Mature ISG15 Virotrap interactors in interferon-α-treated human HEK293T cells

HEK293T cells expressing mature ISG15 (ending -LRLRGG) fused to HIV-1 GAG were treated with interferon-α during particle production, which induces the ISGylation machinery and other interferon-stimulated genes. GAG-containing virus-like particles that trap the bait's partners were purified from the culture supernatant via FLAG-tagged VSV-G. The control bait is E. coli dihydrofolate reductase (eDHFR), with the same interferon treatment.

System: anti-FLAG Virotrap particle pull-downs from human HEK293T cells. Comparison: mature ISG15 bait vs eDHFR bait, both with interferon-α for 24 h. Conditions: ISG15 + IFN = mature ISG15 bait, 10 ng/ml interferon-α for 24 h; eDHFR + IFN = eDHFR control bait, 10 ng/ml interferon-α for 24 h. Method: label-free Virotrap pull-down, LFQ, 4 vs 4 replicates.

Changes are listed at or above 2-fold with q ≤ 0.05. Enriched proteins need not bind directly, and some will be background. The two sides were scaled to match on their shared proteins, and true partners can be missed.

Of 562 proteins tested, 93 were enriched.

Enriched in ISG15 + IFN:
{"gene": "RNF213", "protein": "E3 ubiquitin-protein ligase RNF213", "fold": "390x", "q": "8e-10"}
{"gene": "NPLOC4", "protein": "Nuclear protein localization protein 4 homolog", "fold": "42x", "q": "1e-09"}
{"gene": "NSFL1C", "protein": "NSFL1 cofactor p47", "fold": "16x", "q": "8e-10"}
{"gene": "VCP", "protein": "Transitional endoplasmic reticulum ATPase", "fold": "14x", "q": "3e-13"}
{"gene": "FAF1", "protein": "FAS-associated factor 1", "fold": "13x", "q": "2e-10"}
{"gene": "UFD1", "protein": "Ubiquitin recognition factor in ER-associated degradation protein 1", "fold": "12x", "q": "7e-08"}
{"gene": "UBXN1", "protein": "UBX domain-containing protein 1", "fold": "8.2x", "q": "3e-09"}
{"gene": "HSPB1", "protein": "Heat shock protein beta-1", "fold": "8.1x", "q": "1e-06"}
{"gene": "PSMB4", "protein": "Proteasome subunit beta type-4", "fold": "6.8x", "q": "7e-09"}
{"gene": "PSMA3", "protein": "Proteasome subunit alpha type-3", "fold": "6.8x", "q": "2e-09"}
{"gene": "UBXN6", "protein": "UBX domain-containing protein 6", "fold": "6.5x", "q": "4e-05"}
{"gene": "PSMB7", "protein": "Proteasome subunit beta type-7", "fold": "6.4x", "q": "4e-09"}
{"gene": "PSMA5", "protein": "Proteasome subunit alpha type-5", "fold": "6.2x", "q": "1e-07"}
{"gene": "DNAJB6", "protein": "DnaJ homolog subfamily B member 6", "fold": "6x", "q": "8e-10"}
{"gene": "MLF1", "protein": "Myeloid leukemia factor 1", "fold": "5.7x", "q": "1e-09"}
{"gene": "PSMA6", "protein": "Proteasome subunit alpha type-6", "fold": "5.5x", "q": "3e-09"}
{"gene": "HERC3", "protein": "Probable E3 ubiquitin-protein ligase HERC3", "fold": "5.5x", "q": "3e-06"}
{"gene": "PSMA1", "protein": "Proteasome subunit alpha type-1", "fold": "5.5x", "q": "1e-09"}
{"gene": "TOM1", "protein": "Target of Myb1 membrane trafficking protein", "fold": "5.3x", "q": "2e-08"}
{"gene": "PSMB5", "protein": "Proteasome subunit beta type-5", "fold": "5.3x", "q": "7e-09"}
{"gene": "PSMB6", "protein": "Proteasome subunit beta type-6", "fold": "5.1x", "q": "2e-06"}
{"gene": "UCHL5", "protein": "Ubiquitin carboxyl-terminal hydrolase isozyme L5", "fold": "4.9x", "q": "3e-08"}
{"gene": "DNAJB1", "protein": "DnaJ homolog subfamily B member 1", "fold": "4.9x", "q": "1e-09"}
{"gene": "PSMB3", "protein": "Proteasome subunit beta type-3", "fold": "4.9x", "q": "3e-08"}
{"gene": "YOD1", "protein": "Ubiquitin thioesterase OTU1", "fold": "4.8x", "q": "6e-05"}
{"gene": "CACYBP", "protein": "Calcyclin-binding protein", "fold": "4.7x", "q": "6e-09"}
{"gene": "RAD23A", "protein": "UV excision repair protein RAD23 homolog A", "fold": "4.7x", "q": "1e-06"}
{"gene": "PSMB1", "protein": "Proteasome subunit beta type-1", "fold": "4.5x", "q": "4e-09"}
{"gene": "PSMA4", "protein": "Proteasome subunit alpha type-4", "fold": "4.4x", "q": "2e-07"}
{"gene": "RAD23B", "protein": "UV excision repair protein RAD23 homolog B", "fold": "4.3x", "q": "6e-09"}
{"gene": "PSMA2", "protein": "Proteasome subunit alpha type-2", "fold": "4.2x", "q": "2e-09"}
{"gene": "ULK3", "protein": "Serine/threonine-protein kinase ULK3", "fold": "4.2x", "q": "1e-06"}
{"gene": "PSMA7", "protein": "Proteasome subunit alpha type-7", "fold": "4.2x", "q": "2e-08"}
{"gene": "BAG2", "protein": "BAG family molecular chaperone regulator 2", "fold": "4x", "q": "7e-06"}
{"gene": "PSMB2", "protein": "Proteasome subunit beta type-2", "fold": "3.7x", "q": "5e-08"}
{"gene": "MITD1", "protein": "MIT domain-containing protein 1", "fold": "3.6x", "q": "2e-09"}
{"gene": "CAPN7", "protein": "Calpain-7", "fold": "3.6x", "q": "2e-06"}
{"gene": "MLF2", "protein": "Myeloid leukemia factor 2", "fold": "3.5x", "q": "8e-08"}
{"gene": "DNAJC7", "protein": "DnaJ homolog subfamily C member 7", "fold": "3.4x", "q": "1e-09"}
{"gene": "IST1", "protein": "IST1 homolog", "fold": "3.3x", "q": "1e-09"}
{"gene": "PSMD7", "protein": "26S proteasome non-ATPase regulatory subunit 7", "fold": "3.3x", "q": "7e-08"}
{"gene": "CHMP5", "protein": "Charged multivesicular body protein 5", "fold": "3.3x", "q": "6e-08"}
{"gene": "PSMD8", "protein": "26S proteasome non-ATPase regulatory subunit 8", "fold": "3.2x", "q": "2e-07"}
{"gene": "HERC4", "protein": "Probable E3 ubiquitin-protein ligase HERC4", "fold": "3.2x", "q": "4e-06"}
{"gene": "PSMD4", "protein": "26S proteasome non-ATPase regulatory subunit 4", "fold": "3.2x", "q": "4e-06"}
{"gene": "PSMD13", "protein": "26S proteasome non-ATPase regulatory subunit 13", "fold": "3.1x", "q": "1e-09"}
{"gene": "PCDH9", "protein": "Protocadherin-9", "fold": "3x", "q": "6e-07"}
{"gene": "PSMC1", "protein": "26S proteasome regulatory subunit 4", "fold": "2.9x", "q": "2e-09"}
{"gene": "PSMD6", "protein": "26S proteasome non-ATPase regulatory subunit 6", "fold": "2.9x", "q": "2e-08"}
{"gene": "PSMD1", "protein": "26S proteasome non-ATPase regulatory subunit 1", "fold": "2.8x", "q": "7e-09"}
{"gene": "PSMD14", "protein": "26S proteasome non-ATPase regulatory subunit 14", "fold": "2.8x", "q": "4e-08"}
{"gene": "PTPRS", "protein": "Receptor-type tyrosine-protein phosphatase S", "fold": "2.8x", "q": "6e-09"}
{"gene": "PSMD2", "protein": "26S proteasome non-ATPase regulatory subunit 2", "fold": "2.8x", "q": "1e-09"}
{"gene": "CHMP2A", "protein": "Charged multivesicular body protein 2a", "fold": "2.7x", "q": "1e-08"}
{"gene": "DNAJB4", "protein": "DnaJ homolog subfamily B member 4", "fold": "2.6x", "q": "7e-08"}
{"gene": "PSMD12", "protein": "26S proteasome non-ATPase regulatory subunit 12", "fold": "2.6x", "q": "2e-09"}
{"gene": "PSMD11", "protein": "26S proteasome non-ATPase regulatory subunit 11", "fold": "2.6x", "q": "3e-09"}
{"gene": "PSMC6", "protein": "26S proteasome regulatory subunit 10B", "fold": "2.6x", "q": "6e-09"}
{"gene": "CHMP1A", "protein": "Charged multivesicular body protein 1a", "fold": "2.6x", "q": "2e-09"}
{"gene": "PSMC4", "protein": "26S proteasome regulatory subunit 6B", "fold": "2.6x", "q": "1e-08"}
{"gene": "NOTCH2", "protein": "Neurogenic locus notch homolog protein 2", "fold": "2.6x", "q": "4e-07"}
{"gene": "BROX", "protein": "BRO1 domain-containing protein BROX", "fold": "2.6x", "q": "7e-09"}
{"gene": "PSMC2", "protein": "26S proteasome regulatory subunit 7", "fold": "2.5x", "q": "2e-09"}
{"gene": "PSMC3", "protein": "26S proteasome regulatory subunit 6A", "fold": "2.5x", "q": "7e-09"}
{"gene": "PSMC5", "protein": "26S proteasome regulatory subunit 8", "fold": "2.5x", "q": "2e-08"}
{"gene": "CNP", "protein": "2',3'-cyclic-nucleotide 3'-phosphodiesterase", "fold": "2.5x", "q": "2e-09"}
{"gene": "HSPA1B/HSPA1A", "protein": "Heat shock 70 kDa protein 1B", "fold": "2.3x", "q": "2e-09"}
{"gene": "CHMP3", "protein": "Charged multivesicular body protein 3", "fold": "2.3x", "q": "9e-07"}
{"gene": "USP5", "protein": "Ubiquitin carboxyl-terminal hydrolase 5", "fold": "2.2x", "q": "3e-05"}
{"gene": "SUSD5", "protein": "Sushi domain-containing protein 5", "fold": "2.2x", "q": "2e-06"}
{"gene": "PPID", "protein": "Peptidyl-prolyl cis-trans isomerase D", "fold": "2.2x", "q": "6e-06"}
{"gene": "TENM3", "protein": "Teneurin-3", "fold": "2.2x", "q": "4e-06"}
{"gene": "CD109", "protein": "CD109 antigen", "fold": "2.2x", "q": "2e-06"}
{"gene": "HSPA8", "protein": "Heat shock cognate 71 kDa protein", "fold": "2.1x", "q": "4e-09"}
{"gene": "PROCR", "protein": "Endothelial protein C receptor", "fold": "2.1x", "q": "2e-05"}
{"gene": "TMEM178B", "protein": "Transmembrane protein 178B", "fold": "2.1x", "q": 0.001}
{"gene": "CD320", "protein": "CD320 antigen", "fold": "2x", "q": "5e-07"}

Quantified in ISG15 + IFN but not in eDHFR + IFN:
{"gene": "CUEDC1", "protein": "CUE domain-containing protein 1", "replicates detected": "4/4"}
{"gene": "TRAFD1", "protein": "TRAF-type zinc finger domain-containing protein 1", "replicates detected": "4/4"}
{"gene": "DNAJB2", "protein": "DnaJ homolog subfamily B member 2", "replicates detected": "4/4"}
{"gene": "CDKN2A", "protein": "Cyclin-dependent kinase inhibitor 2A", "replicates detected": "4/4"}
{"gene": "USP18", "protein": "Ubl carboxyl-terminal hydrolase 18", "replicates detected": "4/4"}
{"gene": "RNF115", "protein": "E3 ubiquitin-protein ligase RNF115", "replicates detected": "4/4"}
{"gene": "UEVLD", "protein": "Ubiquitin-conjugating enzyme E2 variant 3", "replicates detected": "4/4"}
{"gene": "CD99L2", "protein": "CD99 antigen-like protein 2", "replicates detected": "4/4"}
{"gene": "DNAJB5", "protein": "DnaJ homolog subfamily B member 5", "replicates detected": "4/4"}
{"gene": "TRAP1", "protein": "Heat shock protein 75 kDa, mitochondrial", "replicates detected": "4/4"}
{"gene": "TAB2", "protein": "TGF-beta-activated kinase 1 and MAP3K7-binding protein 2", "replicates detected": "4/4"}
{"gene": "TXNL1", "protein": "Thioredoxin-like protein 1", "replicates detected": "4/4"}
{"gene": "GLE1", "protein": "mRNA export factor GLE1", "replicates detected": "4/4"}
{"gene": "ZFAND2B", "protein": "AN1-type zinc finger protein 2B", "replicates detected": "4/4"}
{"gene": "NOTCH3", "protein": "Neurogenic locus notch homolog protein 3", "replicates detected": "4/4"}
{"gene": "GNAQ", "protein": "Guanine nucleotide-binding protein G(q) subunit alpha", "replicates detected": "4/4"}

RNF213 dominates, followed by the VCP-NPLOC4-UFD1 complex and other VCP cofactors, many proteasome subunits and several DNAJ chaperones. Interferon-linked proteins such as USP18 and TRAFD1 are also found only with the ISG15 bait. With a conjugatable bait and active ISGylation, part of the enrichment may reflect ISGylated substrates rather than direct binders.